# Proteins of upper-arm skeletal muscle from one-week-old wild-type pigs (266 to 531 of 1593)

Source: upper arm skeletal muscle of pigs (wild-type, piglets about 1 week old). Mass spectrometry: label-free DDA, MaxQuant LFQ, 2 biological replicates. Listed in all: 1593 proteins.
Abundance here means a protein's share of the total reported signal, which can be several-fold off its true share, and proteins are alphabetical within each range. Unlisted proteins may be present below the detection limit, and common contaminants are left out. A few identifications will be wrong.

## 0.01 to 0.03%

| gene or accession | name |
| --- | --- |
| ANXA1 | Annexin A1 |
| APOA4 | Apolipoprotein A-IV |
| ATP5ME | ATP synthase F(0) complex subunit e, mitochondrial |
| C3 | Complement C3 |
| CAT | Catalase |
| CAV1 | Caveolin-1 |
| CFL1 | Cofilin-1 |
| DCN | Decorin |
| DLST | Dihydrolipoyllysine-residue succinyltransferase component of 2-oxoglutarate dehydrogenase complex, mitochondrial |
| EEF1B | Elongation factor 1-beta |
| HPX | Hemopexin |
| LAP3 | Cytosol aminopeptidase |
| MIF | Macrophage migration inhibitory factor |
| MSN | Moesin |
| MYL6 | Myosin light polypeptide 6 |
| NME2 | Nucleoside diphosphate kinase B |
| NP_001038058.1 | myozenin-2 |
| NP_001090924.1 | F-actin-capping protein subunit alpha-2 |
| NP_001090937.1 | cytochrome c oxidase subunit NDUFA4 |
| NP_001093400.1 | fatty acid synthase |
| NP_001106688.1 | 60S ribosomal protein L7 |
| NP_001106913.1 | protein unc-45 homolog B |
| NP_001116676.1 | tenascin-X precursor |
| NP_001139772.1 | fascin |
| NP_001161104.2 | fructose-1,6-bisphosphatase isozyme 2 |
| NP_001161110.1 | 3-ketoacyl-CoA thiolase, mitochondrial |
| NP_001163991.1 | T-complex protein 1 subunit beta |
| NP_001163993.1 | T-complex protein 1 subunit eta |
| NP_001172101.1 | ubiquinol-cytochrome c reductase binding protein |
| NP_001177104.1 | enoyl-CoA hydratase, mitochondrial |
| NP_001177161.2 | 2,4-dienoyl-CoA reductase, mitochondrial |
| NP_001182048.1 | protein disulfide-isomerase A6 precursor |
| NP_001183950.1 | hydroxysteroid dehydrogenase-like protein 2 |
| NP_001191212.1 | 40S ribosomal protein S4, X isoform |
| NP_001230274.1 | 60S ribosomal protein L13 |
| NP_001230356.1 | T-complex protein 1 subunit alpha |
| NP_001230485.1 | prohibitin-2 |
| NP_001231066.1 | ATP synthase subunit g, mitochondrial |
| NP_001231086.1 | peptidyl-prolyl cis-trans isomerase FKBP3 |
| NP_001231109.1 | T-complex protein 1 subunit gamma |
| NP_001231230.1 | importin-5 |
| NP_001231453.1 | fibrinogen gamma chain precursor |
| NP_001231460.1 | thioredoxin-dependent peroxide reductase, mitochondrial |
| NP_001231560.1 | cytoskeleton-associated protein 4 |
| NP_001231758.1 | 40S ribosomal protein S13 |
| NP_001231917.1 | NADH dehydrogenase |
| NP_001272902.1 | enoyl-CoA delta isomerase 1, mitochondrial |
| NP_999159.1 | dihydrolipoyllysine-residue acetyltransferase component of pyruvate dehydrogenase complex, mitochondrial precursor |
| NP_999472.1 | 10 kDa heat shock protein, mitochondrial |
| PPP1CB | Serine/threonine-protein phosphatase PP1-beta catalytic subunit |
| PPP2R1A | Serine/threonine-protein phosphatase 2A 65 kDa regulatory subunit A alpha isoform |
| RNH1 | Ribonuclease inhibitor |
| RPL22 | Large ribosomal subunit protein eL22 |
| RPL27 | Large ribosomal subunit protein eL27 |
| RPL3 | Large ribosomal subunit protein uL3 |
| RPL6 | Large ribosomal subunit protein eL6 |
| RPLP0 | Large ribosomal subunit protein uL10 |
| RPLP1 | Large ribosomal subunit protein P1 |
| RPS12 | Small ribosomal subunit protein eS12 |
| RPS16 | Small ribosomal subunit protein uS9 |
| RPS17 | Small ribosomal subunit protein eS17 |
| SDHB | Succinate dehydrogenase [ubiquinone] iron-sulfur subunit, mitochondrial |
| SERPINA1 | Alpha-1-antitrypsin |
| SOD1 | Superoxide dismutase [Cu-Zn] |
| SUCLG1 | Succinate--CoA ligase [ADP/GDP-forming] subunit alpha, mitochondrial |
| TPT1 | Translationally-controlled tumor protein |
| XP_001926332.2 | short/branched chain specific acyl-CoA dehydrogenase, mitochondrial |
| XP_001928618.3 | synaptopodin 2-like protein isoform X1 |
| XP_003121223.2 | beta-taxilin isoform X1 |
| XP_003121938.1 | 40S ribosomal protein S6 isoform X1 |
| XP_003123233.2 | NADH dehydrogenase |
| XP_003123930.2 | lamin-B1 |
| XP_003124114.4 | dihydropyrimidinase-related protein 3 |
| XP_003125148.1 | T-complex protein 1 subunit delta |
| XP_003125491.1 | cytochrome c1, heme protein, mitochondrial |
| XP_003126608.2 | NADH dehydrogenase |
| XP_003127229.3 | 40S ribosomal protein S19 isoform X2 |
| XP_003127982.1 | plasminogen activator inhibitor 1 RNA-binding protein isoform X4 |
| XP_003128108.1 | 40S ribosomal protein S8 |
| XP_003129051.1 | electron transfer flavoprotein-ubiquinone oxidoreductase, mitochondrial isoform X1 |
| XP_003129968.1 | 40S ribosomal protein S25 |
| XP_003130153.1 | fibromodulin |
| XP_003133314.1 | aspartate--tRNA ligase, cytoplasmic isoform X1 |
| XP_003133833.1 | NADH dehydrogenase |
| XP_003135175.1 | 3-hydroxyacyl-CoA dehydrogenase type-2 isoform X1 |
| XP_003135523.1 | biglycan isoform X2 |
| XP_003135546.1 | isocitrate dehydrogenase |
| XP_003353842.1 | stress-induced-phosphoprotein 1 |
| XP_003355850.1 | ubiquinone biosynthesis protein COQ9, mitochondrial |
| XP_003357019.1 | vitamin D-binding protein |
| XP_003358947.2 | T-complex protein 1 subunit theta |
| XP_003359054.1 | ES1 protein homolog, mitochondrial |
| XP_003360205.2 | protein phosphatase 1 regulatory subunit 3A |
| XP_003481157.2 | glycerol-3-phosphate phosphatase |
| XP_003481579.1 | hsc70-interacting protein |
| XP_005654810.2 | heterogeneous nuclear ribonucleoprotein M isoform X1 |
| XP_005655354.1 | 60S ribosomal protein L8 |
| XP_005659919.2 | 60S ribosomal protein L4 |
| XP_005660499.1 | 60S ribosomal protein L12 |
| XP_005661711.1 | heat shock 70 kDa protein 4 |
| XP_005662075.1 | T-complex protein 1 subunit zeta |
| XP_005662840.1 | 40S ribosomal protein S7 |
| XP_005663224.1 | NADH dehydrogenase |
| XP_005663515.1 | tropomodulin-4 isoform X1 |
| XP_005663912.1 | heterogeneous nuclear ribonucleoprotein A1 isoform X2 |
| XP_005670765.1 | short-chain specific acyl-CoA dehydrogenase, mitochondrial isoform X1 |
| XP_005670994.1 | catechol O-methyltransferase isoform X1 |
| XP_013832904.1 | GMP reductase 1 isoform X1 |
| XP_013833854.1 | serpin A3-8 |
| XP_013836978.2 | kelch-like protein 40 |
| XP_013846116.1 | nucleophosmin |
| XP_013848978.1 | perilipin-2 isoform X3 |
| XP_013851496.2 | dysferlin |
| XP_013854004.1 | EH domain-containing protein 2 |
| XP_020919438.1 | ATP-dependent RNA helicase A isoform X1 |
| XP_020919974.1 | bifunctional glutamate/proline--tRNA ligase isoform X2 |
| XP_020921358.1 | talin-1 isoform X5 |
| XP_020921798.1 | rho GDP-dissociation inhibitor 1 isoform X2 |
| XP_020922018.1 | tropomodulin-1 |
| XP_020922253.1 | collagen alpha-1(XV) chain |
| XP_020922794.1 | prohibitin |
| XP_020923404.1 | complement component 1 Q subcomponent-binding protein, mitochondrial |
| XP_020924177.1 | inter-alpha-trypsin inhibitor heavy chain H4 isoform X10 |
| XP_020926319.1 | laminin subunit beta-2 |
| XP_020926795.1 | 60S ribosomal protein L7a |
| XP_020927108.1 | ATP synthase-coupling factor 6, mitochondrial |
| XP_020928360.1 | GTP-binding nuclear protein Ran |
| XP_020929117.1 | BAG family molecular chaperone regulator 3 |
| XP_020929234.1 | dihydropyrimidinase-related protein 2 isoform X2 |
| XP_020930619.1 | nucleolin isoform X2 |
| XP_020930797.1 | heterogeneous nuclear ribonucleoprotein A3 isoform X5 |
| XP_020932224.1 | T-complex protein 1 subunit epsilon isoform X1 |
| XP_020932991.1 | isocitrate dehydrogenase |
| XP_020933449.1 | carnitine O-acetyltransferase isoform X1 |
| XP_020935134.1 | apoptosis-inducing factor 1, mitochondrial isoform X1 |
| XP_020936016.1 | ubiquitin-like modifier-activating enzyme 1 |
| XP_020937243.1 | cytoplasmic dynein 1 heavy chain 1 |
| XP_020937987.1 | myozenin-3 isoform X2 |
| XP_020938403.1 | glutathione S-transferase P-like isoform X3 |
| XP_020938530.1 | EH domain-containing protein 1 |
| XP_020939716.1 | perilipin-4 isoform X3 |
| XP_020939991.1 | heterogeneous nuclear ribonucleoprotein H isoform X8 |
| XP_020940687.1 | 40S ribosomal protein S14 |
| XP_020940888.1 | protein kinase C and casein kinase substrate in neurons protein 3 |
| XP_020941497.1 | UTP--glucose-1-phosphate uridylyltransferase isoform X1 |
| XP_020942455.1 | 40S ribosomal protein S2 |
| XP_020942457.1 | NADH dehydrogenase |
| XP_020943521.1 | 14-3-3 protein theta |
| XP_020944244.1 | 60S ribosomal protein L30 isoform X1 |
| XP_020944416.1 | 14-3-3 protein zeta/delta isoform X1 |
| XP_020945244.1 | transgelin-2 |
| XP_020945400.1 | pre-B-cell leukemia transcription factor-interacting protein 1 |
| XP_020947146.1 | probable ATP-dependent RNA helicase DDX17, partial |
| XP_020947160.1 | myristoylated alanine-rich C-kinase substrate |
| XP_020948035.1 | alpha-2-macroglobulin isoform X2 |
| XP_020949464.1 | splicing factor 3B subunit 3 |
| XP_020950359.1 | 60S ribosomal protein L18 |
| XP_020951556.1 | splicing factor, proline- and glutamine-rich isoform X1 |
| XP_020951665.1 | adenylyl cyclase-associated protein 1 isoform X3 |
| XP_020952581.1 | nuclease-sensitive element-binding protein 1 |
| XP_020953511.1 | 60S ribosomal protein L10a isoform X1 |
| XP_020954007.1 | synemin |
| XP_020955331.1 | serpin A3-8 |
| XP_020955494.1 | histone H1.5 |
| XP_020957888.1 | voltage-dependent calcium channel subunit alpha-2/delta-1 isoform X17 |
| YP_004021577.1 | cytochrome c oxidase subunit I (mitochondrion) |

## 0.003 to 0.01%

| id | description |
| --- | --- |
| ACY1 | Aminoacylase-1 |
| ALDH2 | Aldehyde dehydrogenase, mitochondrial |
| ATP1B1 | Sodium/potassium-transporting ATPase subunit beta-1 |
| CAMK2D | Calcium/calmodulin-dependent protein kinase type II subunit delta |
| CAPN1 | Calpain-1 catalytic subunit |
| CAPN3 | Calpain-3 |
| CAPNS1 | Calpain small subunit 1 |
| COX7A1 | Cytochrome c oxidase subunit 7A1, mitochondrial |
| DDX39B | Spliceosome RNA helicase DDX39B |
| ESD | S-formylglutathione hydrolase |
| NP_001090944.2 | NADH dehydrogenase |
| NP_001093658.1 | calpain-2 catalytic subunit |
| NP_001103415.1 | cadherin-13 precursor |
| NP_001107756.1 | 60S ribosomal protein L5 |
| NP_001116558.1 | basigin precursor |
| NP_001131091.1 | 40S ribosomal protein S3a |
| NP_001139226.1 | telethonin |
| NP_001191699.1 | O-acetyl-ADP-ribose deacetylase MACROD1 |
| NP_001230144.1 | exportin-2 |
| NP_001230317.1 | heat shock protein beta-7 |
| NP_001230999.1 | 40S ribosomal protein S11 |
| NP_001231079.1 | transgelin |
| NP_001231105.1 | MICOS complex subunit MIC19 |
| NP_001231180.1 | myosin regulatory light chain 2 protein isoform 2 |
| NP_001231568.1 | histidine-rich glycoprotein precursor |
| NP_001233172.1 | carnitine O-palmitoyltransferase 2, mitochondrial precursor |
| NP_001254763.1 | protein disulfide-isomerase A4 precursor |
| PCMT1 | Protein-L-isoaspartate(D-aspartate) O-methyltransferase |
| PRDX6 | Peroxiredoxin-6 |
| PRKAR1A | cAMP-dependent protein kinase type I-alpha regulatory subunit |
| RAB1B | Ras-related protein Rab-1B |
| RPL11 | Large ribosomal subunit protein uL5 |
| RPL21 | Large ribosomal subunit protein eL21 |
| RPL23 | Large ribosomal subunit protein uL14 |
| RPL32 | Large ribosomal subunit protein eL32 |
| RPN1 | Dolichyl-diphosphooligosaccharide--protein glycosyltransferase subunit 1 |
| RPS18 | Small ribosomal subunit protein uS13 |
| RPS28 | Small ribosomal subunit protein eS28 |
| SLC25A6 | ADP/ATP translocase 3 |
| TMSB4 | Thymosin beta-4 |
| TPM4 | Tropomyosin alpha-4 chain |
| XP_001925705.4 | serine--tRNA ligase, cytoplasmic |
| XP_001927782.1 | polyadenylate-binding protein 1 |
| XP_001927901.1 | UV excision repair protein RAD23 homolog B |
| XP_001929141.1 | ubiquinone biosynthesis monooxygenase COQ6, mitochondrial |
| XP_003125080.1 | sepiapterin reductase |
| XP_003125917.1 | synaptophysin-like protein 2 isoform X2 |
| XP_003126970.2 | nuclear transport factor 2 |
| XP_003128181.1 | 40S ribosomal protein S5 |
| XP_003129141.2 | starch-binding domain-containing protein 1 |
| XP_003131575.2 | puromycin-sensitive aminopeptidase |
| XP_003131576.3 | importin subunit beta-1 |
| XP_003131820.1 | 60S ribosomal protein L23a |
| XP_003132625.1 | fetuin-B |
| XP_003132745.1 | 60S ribosomal protein L24 |
| XP_003134775.1 | NADH dehydrogenase |
| XP_003354039.2 | lamin-B2 |
| XP_003354151.1 | cAMP-dependent protein kinase catalytic subunit alpha isoform X2 |
| XP_003360037.3 | protein-glutamine gamma-glutamyltransferase 2 |
| XP_003482544.2 | 60S ribosomal protein L27a |
| XP_003484071.1 | calumenin isoform X1 |
| XP_005652592.1 | poly(rC)-binding protein 2 isoform X26 |
| XP_005656819.2 | acyl carrier protein, mitochondrial isoform X1 |
| XP_005661680.1 | histidine triad nucleotide-binding protein 1 |
| XP_005661764.1 | matrin-3 isoform X1 |
| XP_005663367.1 | farnesyl pyrophosphate synthase isoform X4 |
| XP_005664319.2 | ubiquitin-conjugating enzyme E2 N |
| XP_005666819.2 | general vesicular transport factor p115 |
| XP_005673018.1 | 14-3-3 protein beta/alpha |
| XP_013834051.1 | 60S ribosomal protein L9 isoform X1 |
| XP_013840673.2 | myosin light chain kinase 2, skeletal/cardiac muscle |
| XP_020921924.1 | pigment epithelium-derived factor isoform X1 |
| XP_020923522.1 | myosin-10 |
| XP_020924181.1 | transforming protein RhoA isoform X1 |
| XP_020925016.1 | cullin-associated NEDD8-dissociated protein 2 isoform X1 |
| XP_020925256.1 | glycogenin-1 isoform X2 |
| XP_020926897.1 | fragile X mental retardation syndrome-related protein 1 isoform X1 |
| XP_020928151.1 | myopalladin isoform X1 |
| XP_020932909.1 | ADP-ribosylation factor 1 isoform X3 |
| XP_020933357.1 | cardiomyopathy-associated protein 5 isoform X1 |
| XP_020933514.1 | 60S ribosomal protein L17 isoform X1 |
| XP_020933696.1 | ribosome-binding protein 1 isoform X2 |
| XP_020934317.1 | histone H2A.V |
| XP_020934812.1 | calnexin isoform X1 |
| XP_020934876.1 | 3-hydroxyisobutyrate dehydrogenase, mitochondrial |
| XP_020935759.1 | nucleosome assembly protein 1-like 4 isoform X2 |
| XP_020936354.1 | phosphorylase b kinase regulatory subunit alpha, skeletal muscle isoform isoform X5 |
| XP_020938417.1 | carnosine synthase 1 isoform X2 |
| XP_020939457.1 | interleukin enhancer-binding factor 3 isoform X4 |
| XP_020940379.1 | fibrillin-2 |
| XP_020949269.1 | delta(3,5)-Delta(2,4)-dienoyl-CoA isomerase, mitochondrial isoform X2 |
| XP_020949539.1 | peptidyl-prolyl cis-trans isomerase B |
| XP_020950008.1 | heterogeneous nuclear ribonucleoprotein L |
| XP_020951173.1 | heterogeneous nuclear ribonucleoprotein R isoform X2 |
| XP_020954569.1 | ras GTPase-activating-like protein IQGAP1 |
| XP_020955157.1 | prostaglandin reductase 2 isoform X2 |
| XP_020955873.1 | adenylyl cyclase-associated protein 2 |
| XP_020957544.1 | heterogeneous nuclear ribonucleoprotein D0 isoform X4 |
| XP_020957573.1 | nidogen-2 isoform X1 |
| XP_020957784.1 | fermitin family homolog 2 isoform X4 |